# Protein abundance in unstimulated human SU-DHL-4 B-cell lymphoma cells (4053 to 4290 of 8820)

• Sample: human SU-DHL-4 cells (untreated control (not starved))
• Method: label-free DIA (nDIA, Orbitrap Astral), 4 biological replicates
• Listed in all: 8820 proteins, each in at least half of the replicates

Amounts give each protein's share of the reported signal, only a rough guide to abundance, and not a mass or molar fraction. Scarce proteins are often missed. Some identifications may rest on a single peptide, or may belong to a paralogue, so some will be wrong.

PPOX (Protoporphyrinogen oxidase): 25 ppm; SCCPDH (Saccharopine dehydrogenase-like oxidoreductase): 25 ppm; C1orf52 (UPF0690 protein C1orf52): 25 ppm; PDRG1 (p53 and DNA damage-regulated protein 1): 25 ppm; VRK2 (Serine/threonine-protein kinase VRK2): 25 ppm; CDC42SE2 (CDC42 small effector protein 2): 25 ppm; SSBP3 (Single-stranded DNA-binding protein 3): 25 ppm; INIP (SOSS complex subunit C): 25 ppm; NPC1 (NPC intracellular cholesterol transporter 1): 25 ppm; COQ9 (Ubiquinone biosynthesis protein COQ9, mitochondrial): 25 ppm; SS18 (Protein SSXT): 25 ppm; PDPK2P (Putative 3-phosphoinositide-dependent protein kinase 2): 25 ppm; WDR44 (WD repeat-containing protein 44): 25 ppm; HPCAL1 (Hippocalcin-like protein 1): 25 ppm; POP4 (Ribonuclease P protein subunit p29): 25 ppm.
CDCA5 (Sororin): 25 ppm; RAB27A (Ras-related protein Rab-27A): 25 ppm; MFN2 (Mitofusin-2): 25 ppm; SPEN (Msx2-interacting protein): 25 ppm; ZMYM3 (Zinc finger MYM-type protein 3): 25 ppm; KIF15 (Kinesin-like protein KIF15): 25 ppm; HMG20A (High mobility group protein 20A): 25 ppm; PCYT1A (Choline-phosphate cytidylyltransferase A): 25 ppm; NSMCE4A (Non-structural maintenance of chromosomes element 4 homolog A): 25 ppm; PIP4K2B (Phosphatidylinositol 5-phosphate 4-kinase type-2 beta): 25 ppm; CCDC9 (Coiled-coil domain-containing protein 9): 25 ppm; ACTR10 (Actin-related protein 10): 25 ppm; LDB1 (LIM domain-binding protein 1): 25 ppm; GHDC (GH3 domain-containing protein): 25 ppm; COQ5 (2-methoxy-6-polyprenyl-1,4-benzoquinol methylase, mitochondrial): 25 ppm.
CPOX (Oxygen-dependent coproporphyrinogen-III oxidase, mitochondrial): 25 ppm; CEP41 (Centrosomal protein of 41 kDa): 25 ppm; MAU2 (MAU2 chromatid cohesion factor homolog): 25 ppm; URM1 (Ubiquitin-related modifier 1): 25 ppm; RETREG2 (Reticulophagy regulator 2): 25 ppm; NSD3 (Histone-lysine N-methyltransferase NSD3): 25 ppm; CCDC88A (Girdin): 25 ppm; BET1L (BET1-like protein): 25 ppm; MIOS (GATOR2 complex protein MIOS): 25 ppm; EPG5 (Ectopic P granules protein 5 homolog): 25 ppm; TRAPPC8 (Trafficking protein particle complex subunit 8): 25 ppm; RING1 (E3 ubiquitin-protein ligase RING1): 25 ppm; JMJD6 (Bifunctional arginine demethylase and lysyl-hydroxylase JMJD6): 25 ppm; DDX31 (ATP-dependent DNA helicase DDX31): 25 ppm; PCYOX1L (Prenylcysteine oxidase 1-like): 25 ppm.
GCFC2 (Intron Large complex component GCFC2): 25 ppm; CETN1 (Centrin-1): 25 ppm; OS9 (Protein OS-9): 25 ppm; SMARCA2 (SWI/SNF-related matrix-associated actin-dependent regulator of chromatin subfamily A member 2): 25 ppm; FADS2 (Acyl-CoA 6-desaturase): 25 ppm; PARP2 (Poly [ADP-ribose] polymerase 2): 25 ppm; EHMT2 (Histone-lysine N-methyltransferase EHMT2): 25 ppm; ARHGAP32 (Rho GTPase-activating protein 32): 25 ppm; PARG (Poly(ADP-ribose) glycohydrolase): 25 ppm; SLC44A1 (Choline transporter-like protein 1): 25 ppm; MYO5A (Unconventional myosin-Va): 25 ppm; VPS33A (Vacuolar protein sorting-associated protein 33A): 25 ppm; UBE2E2 (Ubiquitin-conjugating enzyme E2 E2): 25 ppm; AMFR (E3 ubiquitin-protein ligase AMFR): 25 ppm; OXNAD1 (Oxidoreductase NAD-binding domain-containing protein 1): 25 ppm.
NCAPD3 (Condensin-2 complex subunit D3): 25 ppm; STK38L (Serine/threonine-protein kinase 38-like): 25 ppm; PIAS2 (E3 SUMO-protein ligase PIAS2): 25 ppm; BRCC3 (Lys-63-specific deubiquitinase BRCC36): 25 ppm; CUSTOS (Protein CUSTOS): 25 ppm; CD22 (B-cell receptor CD22): 25 ppm; TMEM192 (Transmembrane protein 192): 25 ppm; GK (Glycerol kinase): 25 ppm; EXOC1 (Exocyst complex component 1): 25 ppm; AKAP1 (A-kinase anchor protein 1, mitochondrial): 25 ppm; KIF1C (Kinesin-like protein KIF1C): 25 ppm; TTK (Dual specificity protein kinase TTK): 25 ppm; DHX37 (Probable ATP-dependent RNA helicase DHX37): 25 ppm; PMF1 (Polyamine-modulated factor 1): 25 ppm; PANK4 (4'-phosphopantetheine phosphatase): 25 ppm.
PHF10 (PHD finger protein 10): 25 ppm; MAPKAPK2 (MAP kinase-activated protein kinase 2): 24 ppm; PDF (Peptide deformylase, mitochondrial): 24 ppm; PHF2 (Lysine-specific demethylase PHF2): 24 ppm; C2orf49 (Ashwin): 24 ppm; TRIM56 (E3 ubiquitin-protein ligase TRIM56): 24 ppm; DOCK11 (Dedicator of cytokinesis protein 11): 24 ppm; PTPMT1 (Phosphatidylglycerophosphatase and protein-tyrosine phosphatase 1): 24 ppm; POLR3F (DNA-directed RNA polymerase III subunit RPC6): 24 ppm; SPECC1 (Cytospin-B): 24 ppm, detected in 3 of 4; SRGAP2 (SLIT-ROBO Rho GTPase-activating protein 2): 24 ppm; SLC25A17 (Peroxisomal membrane protein PMP34): 24 ppm; OXR1 (Oxidation resistance protein 1): 24 ppm; TDP1 (Tyrosyl-DNA phosphodiesterase 1): 24 ppm; APAF1 (Apoptotic protease-activating factor 1): 24 ppm.
EXOC7 (Exocyst complex component 7): 24 ppm; DGCR8 (Microprocessor complex subunit DGCR8): 24 ppm; BICD1 (Protein bicaudal D homolog 1): 24 ppm; NDUFAF1 (Complex I intermediate-associated protein 30, mitochondrial): 24 ppm; URI1 (Unconventional prefoldin RPB5 interactor 1): 24 ppm; GTF2A1L (TFIIA-alpha and beta-like factor): 24 ppm; MEAK7 (MTOR-associated protein MEAK7): 24 ppm; ETFDH (Electron transfer flavoprotein-ubiquinone oxidoreductase, mitochondrial): 24 ppm; DMAC1 (Distal membrane-arm assembly complex protein 1): 24 ppm; VPS35L (VPS35 endosomal protein-sorting factor-like): 24 ppm; RAB24 (Ras-related protein Rab-24): 24 ppm; ANKLE2 (Ankyrin repeat and LEM domain-containing protein 2): 24 ppm; BCL2L1 (Bcl-2-like protein 1): 24 ppm; NENF (Neudesin): 24 ppm; PDLIM5 (PDZ and LIM domain protein 5): 24 ppm.
CCNT1 (Cyclin-T1): 24 ppm; ALOX5 (Polyunsaturated fatty acid 5-lipoxygenase): 24 ppm; GPX1 (Glutathione peroxidase 1): 24 ppm; LSM14B (Protein LSM14 homolog B): 24 ppm; MAP2K6 (Dual specificity mitogen-activated protein kinase kinase 6): 24 ppm; USF1 (Upstream stimulatory factor 1): 24 ppm; UBE2D1 (Ubiquitin-conjugating enzyme E2 D1): 24 ppm; PRMT7 (Protein arginine N-methyltransferase 7): 24 ppm; CAPG (Macrophage-capping protein): 24 ppm; PAK4 (Serine/threonine-protein kinase PAK 4): 24 ppm; MED4 (Mediator of RNA polymerase II transcription subunit 4): 24 ppm; RSF1 (Remodeling and spacing factor 1): 24 ppm; TDP2 (Tyrosyl-DNA phosphodiesterase 2): 24 ppm; ASCC1 (Activating signal cointegrator 1 complex subunit 1): 24 ppm; MARK3 (MAP/microtubule affinity-regulating kinase 3): 24 ppm.
SAP130 (Histone deacetylase complex subunit SAP130): 24 ppm; BRAP (BRCA1-associated protein): 24 ppm; CHAF1A (Chromatin assembly factor 1 subunit A): 24 ppm; RAMACL (RNA guanine-N7 methyltransferase-activating subunit-like protein): 24 ppm; DCAKD (Dephospho-CoA kinase domain-containing protein): 24 ppm; ASL (Argininosuccinate lyase): 24 ppm; PRKCI (Protein kinase C iota type): 24 ppm; HPS6 (BLOC-2 complex member HPS6): 24 ppm; SDHC (Succinate dehydrogenase cytochrome b560 subunit, mitochondrial): 24 ppm; BRD1 (Bromodomain-containing protein 1): 24 ppm; ADO (2-aminoethanethiol dioxygenase): 24 ppm; FLYWCH2 (FLYWCH family member 2): 24 ppm; GTSE1 (G2 and S phase-expressed protein 1): 24 ppm; NKIRAS2 (NF-kappa-B inhibitor-interacting Ras-like protein 2): 24 ppm; PNKP (Bifunctional polynucleotide phosphatase/kinase): 24 ppm.
SSU72 (RNA polymerase II subunit A C-terminal domain phosphatase SSU72): 24 ppm; DOCK1 (Dedicator of cytokinesis protein 1): 24 ppm, detected in 3 of 4; WDR6 (tRNA (34-2'-O)-methyltransferase regulator WDR6): 24 ppm; HVCN1 (Voltage-gated hydrogen channel 1): 24 ppm; GDAP1 (Ganglioside-induced differentiation-associated protein 1): 24 ppm; TRMT1 (tRNA (guanine(26)-N(2))-dimethyltransferase): 24 ppm; SLC39A7 (Zinc transporter SLC39A7): 24 ppm; ATP2C1 (Calcium-transporting ATPase type 2C member 1): 24 ppm; DNASE2 (Deoxyribonuclease-2-alpha): 24 ppm; CGAS (Cyclic GMP-AMP synthase): 24 ppm; DPP7 (Dipeptidyl peptidase 2): 24 ppm; ATG16L1 (Autophagy-related protein 16-1): 24 ppm; DERL2 (Derlin-2): 24 ppm; CBX8 (Chromobox protein homolog 8): 24 ppm; CAAP1 (Caspase activity and apoptosis inhibitor 1): 24 ppm.
KNSTRN (Small kinetochore-associated protein): 24 ppm; KIAA1217 (Sickle tail protein homolog): 24 ppm; RAB12 (Ras-related protein Rab-12): 24 ppm; WDR89 (WD repeat-containing protein 89): 24 ppm; CHCHD4 (Mitochondrial intermembrane space import and assembly protein 40): 24 ppm; KIAA2013 (Uncharacterized protein KIAA2013): 24 ppm; SFXN4 (Sideroflexin-4): 24 ppm; RBBP6 (E3 ubiquitin-protein ligase RBBP6): 24 ppm; ERGIC2 (Endoplasmic reticulum-Golgi intermediate compartment protein 2): 24 ppm; NSL1 (Kinetochore-associated protein NSL1 homolog): 24 ppm; B3GAT3 (Galactosylgalactosylxylosylprotein 3-beta-glucuronosyltransferase 3): 24 ppm; FMNL1 (Formin-like protein 1): 24 ppm; SLC33A1 (Acetyl-coenzyme A transporter 1): 23 ppm; TUBGCP4 (Gamma-tubulin complex component 4): 23 ppm; AKAP9 (A-kinase anchor protein 9): 23 ppm.
NF1 (Neurofibromin): 23 ppm; PDPK1 (3-phosphoinositide-dependent protein kinase 1): 23 ppm; NMRAL1 (NmrA-like family domain-containing protein 1): 23 ppm; LEO1 (RNA polymerase-associated protein LEO1): 23 ppm; LRRFIP2 (Leucine-rich repeat flightless-interacting protein 2): 23 ppm; OAS3 (2'-5'-oligoadenylate synthase 3): 23 ppm; NCOA7 (Nuclear receptor coactivator 7): 23 ppm; HEATR5B (HEAT repeat-containing protein 5B): 23 ppm; KAT8 (Histone acetyltransferase KAT8): 23 ppm; DDX55 (ATP-dependent RNA helicase DDX55): 23 ppm; CDK13 (Cyclin-dependent kinase 13): 23 ppm; ZNF598 (E3 ubiquitin-protein ligase ZNF598): 23 ppm; HMGN5 (High mobility group nucleosome-binding domain-containing protein 5): 23 ppm; NCOA6 (Nuclear receptor coactivator 6): 23 ppm; MBD3 (Methyl-CpG-binding domain protein 3): 23 ppm.
VMP1 (Vacuole membrane protein 1): 23 ppm; KMT2B (Histone-lysine N-methyltransferase 2B): 23 ppm; LIMK1 (LIM domain kinase 1): 23 ppm; BABAM1 (BRISC and BRCA1-A complex member 1): 23 ppm; PIGK (GPI-anchor transamidase): 23 ppm; DLGAP5 (Disks large-associated protein 5): 23 ppm; SDHD (Succinate dehydrogenase [ubiquinone] cytochrome b small subunit, mitochondrial): 23 ppm; TRAPPC11 (Trafficking protein particle complex subunit 11): 23 ppm; SNX30 (Sorting nexin-30): 23 ppm; MTMR12 (Myotubularin-related protein 12): 23 ppm; MAN2A1 (Alpha-mannosidase 2): 23 ppm; TRMT11 (tRNA (guanine(10)-N(2))-methyltransferase TRMT11): 23 ppm; PEG10 (Retrotransposon-derived protein PEG10): 23 ppm; RAB39B (Ras-related protein Rab-39B): 23 ppm; PSMG4 (Proteasome assembly chaperone 4): 23 ppm.
KIF13B (Kinesin-like protein KIF13B): 23 ppm; BUD13 (BUD13 homolog): 23 ppm; TBC1D23 (TBC1 domain family member 23): 23 ppm; NUDT15 (Nucleotide triphosphate diphosphatase NUDT15): 23 ppm; ARL11 (ADP-ribosylation factor-like protein 11): 23 ppm; TTC9 (Tetratricopeptide repeat protein 9A): 23 ppm; HLA-DPA1 (HLA class II histocompatibility antigen, DP alpha 1 chain): 23 ppm; DAAM1 (Disheveled-associated activator of morphogenesis 1): 23 ppm; GTF2IRD2B (General transcription factor II-I repeat domain-containing protein 2B): 23 ppm; F8A1 (40-kDa huntingtin-associated protein): 23 ppm; ERCC2 (General transcription and DNA repair factor IIH helicase subunit XPD): 23 ppm; TIMM29 (Mitochondrial import inner membrane translocase subunit Tim29): 23 ppm; UBAC1 (Ubiquitin-associated domain-containing protein 1): 23 ppm; MIA2 (Melanoma inhibitory activity protein 2): 23 ppm; SIRT5 (NAD-dependent protein deacylase sirtuin-5, mitochondrial): 23 ppm.
TOX (Thymocyte selection-associated high mobility group box protein TOX): 23 ppm; MMS22L (Protein MMS22-like): 23 ppm; ZNF22 (Zinc finger protein 22): 23 ppm; ABHD12 (Lysophosphatidylserine lipase ABHD12): 23 ppm; COG8 (Conserved oligomeric Golgi complex subunit 8): 23 ppm; MED10 (Mediator of RNA polymerase II transcription subunit 10): 23 ppm; NUSAP1 (Nucleolar and spindle-associated protein 1): 23 ppm; RPS19BP1 (Active regulator of SIRT1): 23 ppm; RXRB (Retinoic acid receptor RXR-beta): 23 ppm; SUGP1 (SURP and G-patch domain-containing protein 1): 23 ppm; PHKG2 (Phosphorylase b kinase gamma catalytic chain, liver/testis isoform): 23 ppm; NADK (NAD kinase): 23 ppm; SUN1 (SUN domain-containing protein 1): 23 ppm; POLR3B (DNA-directed RNA polymerase III subunit RPC2): 23 ppm; CDKAL1 (Threonylcarbamoyladenosine tRNA methylthiotransferase): 23 ppm.
SRBD1 (S1 RNA-binding domain-containing protein 1): 23 ppm; ZNF592 (Zinc finger protein 592): 23 ppm; MAP3K4 (Mitogen-activated protein kinase kinase kinase 4): 23 ppm; DVL2 (Segment polarity protein dishevelled homolog DVL-2): 23 ppm; CDYL (Chromodomain Y-like protein): 23 ppm; LMO7 (LIM domain only protein 7): 23 ppm; KLHL14 (Kelch-like protein 14): 23 ppm; ATG13 (Autophagy-related protein 13): 23 ppm; TARBP2 (RISC-loading complex subunit TARBP2): 23 ppm; ZAP70 (Tyrosine-protein kinase ZAP-70): 23 ppm; ZZEF1 (Zinc finger ZZ-type and EF-hand domain-containing protein 1): 23 ppm; CRTC1 (CREB-regulated transcription coactivator 1): 23 ppm; BRD8 (Bromodomain-containing protein 8): 23 ppm.